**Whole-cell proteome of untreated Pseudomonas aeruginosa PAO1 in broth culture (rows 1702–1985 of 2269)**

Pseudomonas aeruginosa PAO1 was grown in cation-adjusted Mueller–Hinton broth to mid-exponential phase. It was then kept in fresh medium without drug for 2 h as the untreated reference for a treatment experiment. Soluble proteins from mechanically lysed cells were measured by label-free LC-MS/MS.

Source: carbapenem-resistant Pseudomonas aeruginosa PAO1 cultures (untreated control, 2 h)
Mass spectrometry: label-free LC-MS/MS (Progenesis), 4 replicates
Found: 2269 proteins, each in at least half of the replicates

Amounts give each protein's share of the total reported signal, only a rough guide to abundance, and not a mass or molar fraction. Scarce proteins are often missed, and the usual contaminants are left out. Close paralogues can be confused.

| rank | id | protein | abundance (ppm) |
| --- | --- | --- | --- |
| 1702 | PA2601 | probable transcriptional regulator | 9.7 |
| 1703 | PA1304 | probable oligopeptidase | 9.7 |
| 1704 | PA4055 | riboflavin synthase alpha chain | 9.6 |
| 1705 | PA2419 | probable hydrolase | 9.6 |
| 1706 | PA2993 | conserved hypothetical protein | 9.6 |
| 1707 | PA0851 | hypothetical protein | 9.6 |
| 1708 | PA0344 | hypothetical protein | 9.5 |
| 1709 | PA4843 |  | 9.5 |
| 1710 | PA3882 | hypothetical protein | 9.5 |
| 1711 | PA3855 | hypothetical protein | 9.4 |
| 1712 | PA2115 | probable transcriptional regulator | 9.4 |
| 1713 | PA3695 | hypothetical protein | 9.4 |
| 1714 | PA3018 | hypothetical protein | 9.3 |
| 1715 | PA5055 | hypothetical protein | 9.3 |
| 1716 | PA1164 | conserved hypothetical protein | 9.3 |
| 1717 | PA2875 | conserved hypothetical protein | 9.3 |
| 1718 | PA4831 | probable transcriptional regulator | 9.3 |
| 1719 | PA0792 | propionate catabolic protein PrpD | 9.2 |
| 1720 | PA1880 | probable oxidoreductase | 9.2 |
| 1721 | PA0225 | probable transcriptional regulator | 9.1 |
| 1722 | PA1335 |  | 9.1 |
| 1723 | PA4781 | Cyclic di-GMP phosphodiesterase PA4781 | 9.1 |
| 1724 | PA4969 | Cyclic AMP (cAMP) Phosphodiesterase, CpdA | 9.1 |
| 1725 | PA4948 | conserved hypothetical protein | 9 |
| 1726 | PA1944 | hypothetical protein | 9 |
| 1727 | PA3891 | OpuC ABC transporter, ATP-binding protein, OpuCA | 9 |
| 1728 | ybeY | Endoribonuclease YbeY | 9 |
| 1729 | PA4371 | hypothetical protein | 9 |
| 1730 | PA1644 | conserved hypothetical protein | 9 |
| 1731 | PA4615 |  | 9 |
| 1732 | PA2239 |  | 8.9 |
| 1733 | PA2562 | hypothetical protein | 8.9 |
| 1734 | PA1116 | hypothetical protein | 8.9 |
| 1735 | PA0345 | hypothetical protein | 8.9 |
| 1736 | PA5439 | probable glucose-6-phosphate dehydrogenase | 8.8 |
| 1737 | ftsK | DNA translocase FtsK | 8.8 |
| 1738 | PA1343 | hypothetical protein | 8.8 |
| 1739 | PA5236 | probable aromatic hydrocarbon reductase | 8.8 |
| 1740 | PA3580 | conserved hypothetical protein | 8.8 |
| 1741 | PA5502 | hypothetical protein | 8.8 |
| 1742 | msrB | Peptide methionine sulfoxide reductase MsrB | 8.8 |
| 1743 | xcpX | Type II secretion system protein K | 8.8 |
| 1744 | PA0148 | Adenine deaminase | 8.7 |
| 1745 | folK | 2-amino-4-hydroxy-6-hydroxymethyldihydropteridine pyrophosphokinase | 8.7 |
| 1746 | PA1890 | probable glutathione S-transferase | 8.7 |
| 1747 | PA3815 |  | 8.7 |
| 1748 | PA0853 | probable oxidoreductase | 8.7 |
| 1749 | PA0293 | N-carbamoylputrescine amidohydrolase | 8.7 |
| 1750 | PA1557 | Cytochrome c oxidase, cbb3-type, CcoN subunit | 8.6 |
| 1751 | PA4195 | probable binding protein component of ABC transporter | 8.6 |
| 1752 | PA1641 | hypothetical protein | 8.5 |
| 1753 | PA4321 | hypothetical protein | 8.5 |
| 1754 | PA4374 | Resistance-Nodulation-Cell Division (RND) multidrug efflux membrane fusion protein MexV | 8.5 |
| 1755 | holC | DNA polymerase III subunit chi | 8.4 |
| 1756 | PA3566 | conserved hypothetical protein | 8.4 |
| 1757 | PA4553 | type 4 fimbrial biogenesis protein PilX | 8.4 |
| 1758 | PA1090 | hypothetical protein | 8.4 |
| 1759 | flgH | Flagellar L-ring protein | 8.4 |
| 1760 | PA2450 | hypothetical protein | 8.4 |
| 1761 | gph1 | Phosphoglycolate phosphatase 1 | 8.3 |
| 1762 | lpxB | Lipid-A-disaccharide synthase | 8.3 |
| 1763 | PA4678 | peptide n-acetyltransferase RimI | 8.3 |
| 1764 | PA0533 | probable transcriptional regulator | 8.3 |
| 1765 | PA0743 | NAD-dependent L-serine dehydrogenase | 8.3 |
| 1766 | PA5225 | UPF0149 protein PA5225 | 8.2 |
| 1767 | xseB | Exodeoxyribonuclease 7 small subunit | 8.2 |
| 1768 | PA2603 | probable thiosulfate sulfurtransferase | 8.2 |
| 1769 | cobC | Threonine-phosphate decarboxylase | 8.2 |
| 1770 | PA2237 |  | 8.1 |
| 1771 | PA4624 | cyclic diguanylate-regulated TPS partner B, CdrB | 8.1 |
| 1772 | PA3846 | hypothetical protein | 8 |
| 1773 | rlmG | Ribosomal RNA large subunit methyltransferase G | 8 |
| 1774 | PA4032 | probable two-component response regulator | 8 |
| 1775 | pilY1 | Type IV pilus biogenesis factor PilY1 | 8 |
| 1776 | PA0155 | transcriptional regulator PcaR | 7.9 |
| 1777 | PA1142 | probable transcriptional regulator | 7.9 |
| 1778 | PA2352 | probable glycerophosphoryl diester phosphodiesterase | 7.9 |
| 1779 | betA | Oxygen-dependent choline dehydrogenase | 7.9 |
| 1780 | PA5338 | guanosine-3',5'-bis(diphosphate) 3'-pyrophosphohydrolase | 7.9 |
| 1781 | PA3049 | ribosome modulation factor | 7.9 |
| 1782 | PA3958 | hypothetical protein | 7.8 |
| 1783 | mucA | Sigma factor AlgU negative regulatory protein | 7.8 |
| 1784 | PA2631 | probable acetyl transferase | 7.8 |
| 1785 | PA4059 | hypothetical protein | 7.8 |
| 1786 | kynA | Tryptophan 2,3-dioxygenase | 7.7 |
| 1787 | PA0361 | probable gamma-glutamyltranspeptidase precursor | 7.7 |
| 1788 | PA4571 | probable cytochrome c | 7.7 |
| 1789 | PA1006 | Protein PA1006 | 7.7 |
| 1790 | PA3758 | probable N-acetylglucosamine-6-phosphate deacetylase | 7.7 |
| 1791 | murI | Glutamate racemase | 7.7 |
| 1792 | PA2932 | morphinone reductase | 7.7 |
| 1793 | PA0584 | tRNA nucleotidyl transferase | 7.6 |
| 1794 | PA1226 | probable transcriptional regulator | 7.6 |
| 1795 | PA0115 | conserved hypothetical protein | 7.6 |
| 1796 | PA3197 | hypothetical protein | 7.5 |
| 1797 | pilP | Type IV pilus inner membrane component PilP | 7.5 |
| 1798 | PA3277 | probable short-chain dehydrogenase | 7.5 |
| 1799 | PA4663 | molybdopterin biosynthesis MoeB protein | 7.5 |
| 1800 | PA2551 | probable transcriptional regulator | 7.4 |
| 1801 | PA2407 | probable adhesion protein | 7.4 |
| 1802 | PA2010 | probable transcriptional regulator | 7.4 |
| 1803 | PA1841 | hypothetical protein | 7.4 |
| 1804 | rsmB | Ribosomal RNA small subunit methyltransferase B | 7.4 |
| 1805 | PA5006 | putative kinase | 7.4 |
| 1806 | xerD | Tyrosine recombinase XerD | 7.3 |
| 1807 | PA2613 | conserved hypothetical protein | 7.3 |
| 1808 | PA0406 |  | 7.3 |
| 1809 | PA5520 | hypothetical protein | 7.2 |
| 1810 | rnhA | Ribonuclease HI | 7.2 |
| 1811 | PA4101 |  | 7.2 |
| 1812 | PA3733 | hypothetical protein | 7.2 |
| 1813 | PA1474 | hypothetical protein | 7.2 |
| 1814 | PA4988 | 3-deoxy-D-manno-octulosonic-acid (KDO) transferase | 7.1 |
| 1815 | mrcA | Penicillin-binding protein 1A | 7.1 |
| 1816 | PA3827 | Lipopolysaccharide export system permease protein LptG | 7.1 |
| 1817 | PA3995 | probable transcriptional regulator | 7.1 |
| 1818 | PA4063 | hypothetical protein | 7 |
| 1819 | rnhB | Ribonuclease HII | 7 |
| 1820 | PA0461 | conserved hypothetical protein | 7 |
| 1821 | PA1128 | probable transcriptional regulator | 7 |
| 1822 | pcaB | 3-carboxy-cis,cis-muconate cycloisomerase | 7 |
| 1823 | PA0487 | probable molybdenum transport regulator | 7 |
| 1824 | speH | S-adenosylmethionine decarboxylase proenzyme | 6.9 |
| 1825 | PA3470 | hypothetical protein | 6.9 |
| 1826 | PA1461 |  | 6.9 |
| 1827 | PA4873 | probable heat-shock protein | 6.9 |
| 1828 | PA1103 | probable flagellar assembly protein | 6.8 |
| 1829 | PA5233 | hypothetical protein | 6.8 |
| 1830 | nadB | L-aspartate oxidase | 6.8 |
| 1831 | dauR | Transcriptional regulator DauR | 6.8 |
| 1832 | cheB3 | Protein-glutamate methylesterase/protein-glutamine glutaminase 3 | 6.8 |
| 1833 | murB | UDP-N-acetylenolpyruvoylglucosamine reductase | 6.7 |
| 1834 | PA3649 | Putative zinc metalloprotease PA3649 | 6.7 |
| 1835 | PA4656 | conserved hypothetical protein | 6.7 |
| 1836 | PA1429 | probable cation-transporting P-type ATPase | 6.7 |
| 1837 | PA3913 | probable protease | 6.7 |
| 1838 | PA1139 | hypothetical protein | 6.7 |
| 1839 | PA1465 | hypothetical protein | 6.7 |
| 1840 | PA2695 | conserved hypothetical protein | 6.7 |
| 1841 | PA3131 | probable aldolase | 6.6 |
| 1842 | PA5309 | FAD-dependent oxidoreductase | 6.6 |
| 1843 | PA3242 | probable lauroyl acyltransferase | 6.6 |
| 1844 | PA1949 | ribose operon repressor RbsR | 6.6 |
| 1845 | PA3312 | probable 3-hydroxyisobutyrate dehydrogenase | 6.6 |
| 1846 | csd | Probable cysteine desulfurase | 6.6 |
| 1847 | PA3023 | Probable lipid kinase YegS-like | 6.6 |
| 1848 | PA5333 | conserved hypothetical protein | 6.5 |
| 1849 | PA5147 | A / G specific adenine glycosylase | 6.5 |
| 1850 | PA5474 | probable metalloprotease | 6.5 |
| 1851 | PA2651 | conserved hypothetical protein | 6.5 |
| 1852 | PA3754 | hypothetical protein | 6.5 |
| 1853 | PA3730 | hypothetical protein | 6.5 |
| 1854 | PA3317 | hypothetical protein | 6.4 |
| 1855 | rsgA | Small ribosomal subunit biogenesis GTPase RsgA | 6.4 |
| 1856 | PA3895 | probable transcriptional regulator | 6.4 |
| 1857 | kdpB | Potassium-transporting ATPase ATP-binding subunit | 6.4 |
| 1858 | PA2332 | probable transcriptional regulator | 6.4 |
| 1859 | mnmC | tRNA 5-methylaminomethyl-2-thiouridine biosynthesis bifunctional protein MnmC | 6.3 |
| 1860 | ftsI | Peptidoglycan D,D-transpeptidase FtsI | 6.3 |
| 1861 | PA0947 | conserved hypothetical protein | 6.3 |
| 1862 | rlmD | 23S rRNA (uracil(1939)-C(5))-methyltransferase RlmD | 6.3 |
| 1863 | PA1040 | hypothetical protein | 6.3 |
| 1864 | PA4361 | probable oxidoreductase | 6.3 |
| 1865 | PA1490 | probable transcriptional regulator | 6.2 |
| 1866 | napA | Periplasmic nitrate reductase | 6.2 |
| 1867 | PA0741 | conserved hypothetical protein | 6.2 |
| 1868 | pchB | Isochorismate pyruvate lyase | 6.2 |
| 1869 | PA0076 |  | 6.2 |
| 1870 | PA3459 | probable glutamine amidotransferase | 6.1 |
| 1871 | PA4401 | probable glutathione S-transferase | 6.1 |
| 1872 | PA5107 | outer membrane lipoprotein Blc | 6.1 |
| 1873 | PA2793 | hypothetical protein | 6.1 |
| 1874 | PA1941 | hypothetical protein | 6.1 |
| 1875 | PA4512 | lipopolysaccharide biosynthetic protein LpxO1 | 6 |
| 1876 | ssuD | Alkanesulfonate monooxygenase | 6 |
| 1877 | pdxY | Pyridoxal kinase PdxY | 6 |
| 1878 | PA3075 | hypothetical protein | 6 |
| 1879 | PA1994 | hypothetical protein | 5.9 |
| 1880 | PA4620 | hypothetical protein | 5.9 |
| 1881 | PA2266 | probable cytochrome c precursor | 5.9 |
| 1882 | mraZ | Transcriptional regulator MraZ | 5.9 |
| 1883 | PA4499 | Pseudomonas dipeptide regulator, PdsR | 5.8 |
| 1884 | PA0463 | two-component response regulator CreB | 5.8 |
| 1885 | PA3727 | hypothetical protein | 5.8 |
| 1886 | PA0601 | two-component response regulator, AgtR | 5.7 |
| 1887 | PA3935 | taurine dioxygenase | 5.7 |
| 1888 | PA5511 |  | 5.7 |
| 1889 | PA5484 |  | 5.7 |
| 1890 | pdxB | Erythronate-4-phosphate dehydrogenase | 5.7 |
| 1891 | mutS | DNA mismatch repair protein MutS | 5.7 |
| 1892 | PA0308 | hypothetical protein | 5.7 |
| 1893 | PA2954 | hypothetical protein | 5.7 |
| 1894 | PA3239 | conserved hypothetical protein | 5.7 |
| 1895 | gbuA | Guanidinobutyrase | 5.6 |
| 1896 | exsD | Transcriptional antiactivator ExsD | 5.6 |
| 1897 | PA3978 | hypothetical protein | 5.6 |
| 1898 | pitA | L-methionine sulfoximine/L-methionine sulfone acetyltransferase | 5.6 |
| 1899 | rlmL | Ribosomal RNA large subunit methyltransferase K/L | 5.6 |
| 1900 | PA0178 | probable two-component sensor | 5.5 |
| 1901 | PA1872 | hypothetical protein | 5.5 |
| 1902 | PA2942 | probable magnesium chelatase | 5.5 |
| 1903 | rlmM | Ribosomal RNA large subunit methyltransferase M | 5.5 |
| 1904 | betI | HTH-type transcriptional regulator BetI | 5.5 |
| 1905 | sfsA | Sugar fermentation stimulation protein homolog | 5.4 |
| 1906 | dctQ | C4-dicarboxylate TRAP transporter small permease protein DctQ | 5.4 |
| 1907 | PA3185 | hypothetical protein | 5.4 |
| 1908 | PA4502 | probable binding protein component of ABC transporter | 5.4 |
| 1909 | PA1140 | conserved hypothetical protein | 5.4 |
| 1910 | vgrG1a/vgrG1b | Type VI secretion system spike protein VgrG1a | 5.4 |
| 1911 | PA1132 | hypothetical protein | 5.3 |
| 1912 | PA2567 | Cyclic di-GMP phosphodiesterase PA2567 | 5.3 |
| 1913 | PA1157 | probable two-component response regulator | 5.3 |
| 1914 | opgH | Glucans biosynthesis glucosyltransferase H | 5.3 |
| 1915 | PA0658 | probable short-chain dehydrogenase | 5.3 |
| 1916 | lipB | Octanoyltransferase | 5.3 |
| 1917 | PA5149 | conserved hypothetical protein | 5.3 |
| 1918 | PA4968 | conserved hypothetical protein | 5.3 |
| 1919 | PA0820 | hypothetical protein | 5.3 |
| 1920 | miaA | tRNA dimethylallyltransferase | 5.2 |
| 1921 | PA3212 | probable ATP-binding component of ABC transporter | 5.2 |
| 1922 | PA3087 | hypothetical protein | 5.2 |
| 1923 | PA3934 | conserved hypothetical protein | 5.2 |
| 1924 | PA1088 | hypothetical protein | 5.2 |
| 1925 | PA4787 | probable transcriptional regulator | 5.2 |
| 1926 | PA2729 | hypothetical protein | 5.1 |
| 1927 | trmB | tRNA (guanine-N(7)-)-methyltransferase | 5.1 |
| 1928 | PA4162 | probable short-chain dehydrogenase | 5.1 |
| 1929 | tyrS1 | Tyrosine--tRNA ligase 1 | 5.1 |
| 1930 | PA3883 | probable short-chain dehydrogenase | 5.1 |
| 1931 | PA2201 | hypothetical protein | 5 |
| 1932 | PA1539 | hypothetical protein | 5 |
| 1933 | PA0577 | DNA primase | 5 |
| 1934 | PA0282 | sulfate transport protein CysT | 5 |
| 1935 | PA3672 | probable ATP-binding component of ABC transporter | 5 |
| 1936 | PA0756 | probable two-component response regulator | 5 |
| 1937 | PA1201 | probable transcriptional regulator | 4.9 |
| 1938 | thrH | Phosphoserine phosphatase ThrH | 4.9 |
| 1939 | PA2737 | conserved hypothetical protein | 4.9 |
| 1940 | phnC1 | Phosphonates import ATP-binding protein PhnC 1 | 4.9 |
| 1941 | PA3717 | probable peptidyl-prolyl cis-trans isomerase, FkbP-type | 4.9 |
| 1942 | PA4535 | hypothetical protein | 4.8 |
| 1943 | PA4659 | probable transcriptional regulator | 4.8 |
| 1944 | PA3204 | probable two-component response regulator | 4.8 |
| 1945 | rluE | Ribosomal large subunit pseudouridine synthase E | 4.8 |
| 1946 | PA2834 | probable transcriptional regulator | 4.8 |
| 1947 | PA3246 | pseudouridine synthase RluA | 4.8 |
| 1948 | wbpZ | D-rhamnosyltransferase WbpZ | 4.8 |
| 1949 | carR | Response regulator protein CarR | 4.8 |
| 1950 | nuoH | NADH-quinone oxidoreductase subunit H | 4.8 |
| 1951 | PA4916 | hypothetical protein | 4.8 |
| 1952 | PA2169 | hypothetical protein | 4.7 |
| 1953 | hemD | Uroporphyrinogen-III synthase | 4.7 |
| 1954 | PA2301 | hypothetical protein | 4.7 |
| 1955 | PA3026 | conserved hypothetical protein | 4.7 |
| 1956 | PA2388 |  | 4.7 |
| 1957 | cyaY | Iron-sulfur cluster assembly protein CyaY | 4.7 |
| 1958 | PA3905 | hypothetical protein | 4.7 |
| 1959 | PA0653 | conserved hypothetical protein | 4.7 |
| 1960 | amrZ | Transcription factor AmrZ | 4.6 |
| 1961 | PA4011 | hypothetical protein | 4.6 |
| 1962 | PA4048 | hypothetical protein | 4.6 |
| 1963 | PA3713 | spermidine dehydrogenase, SpdH | 4.5 |
| 1964 | PA3779 | hypothetical protein | 4.5 |
| 1965 | PA1734 | hypothetical protein | 4.5 |
| 1966 | PA3720 | hypothetical protein | 4.5 |
| 1967 | PA4012 | hypothetical protein | 4.5 |
| 1968 | rmd | GDP-6-deoxy-D-mannose reductase | 4.5 |
| 1969 | PA3291 |  | 4.5 |
| 1970 | PA2849 |  | 4.5 |
| 1971 | PA0494 | probable acyl-CoA carboxylase subunit | 4.4 |
| 1972 | PA3998 | UPF0250 protein PA3998 | 4.4 |
| 1973 | PA4709 |  | 4.4 |
| 1974 | PA2895 |  | 4.4 |
| 1975 | PA2955 | hypothetical protein | 4.4 |
| 1976 | usg | USG-1 protein homolog | 4.4 |
| 1977 | PA2650 | conserved hypothetical protein | 4.3 |
| 1978 | uvrB | UvrABC system protein B | 4.3 |
| 1979 | PA3889 | Glycine-betaine-binding protein | 4.3 |
| 1980 | PA3912 | conserved hypothetical protein | 4.3 |
| 1981 | PA5007 |  | 4.3 |
| 1982 | PA4281 | exonuclease SbcD | 4.3 |
| 1983 | pchP | Phosphorylcholine phosphatase | 4.3 |
| 1984 | PA3082 | glycine betaine transmethylase | 4.2 |
| 1985 | PA1225 | probable NAD(P)H dehydrogenase | 4.2 |